# Glycophorin-A (Gypa), Mus musculus [P14220]

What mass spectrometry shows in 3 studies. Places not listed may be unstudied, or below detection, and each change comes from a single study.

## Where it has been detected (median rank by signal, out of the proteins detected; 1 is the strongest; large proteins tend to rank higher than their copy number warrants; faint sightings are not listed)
* reticulocytes [rank 1300 of 1900 (1 study)]

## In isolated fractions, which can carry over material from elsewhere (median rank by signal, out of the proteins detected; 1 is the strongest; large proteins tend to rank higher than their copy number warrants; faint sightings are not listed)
* blood serum, extracellular vesicles (Mus musculus with Leishmania infantum) [rank 62 of 280 (1 study)]

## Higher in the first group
* Pkp2 conditional knockout vs control — right ventricle of mice — 1.6× (n=5)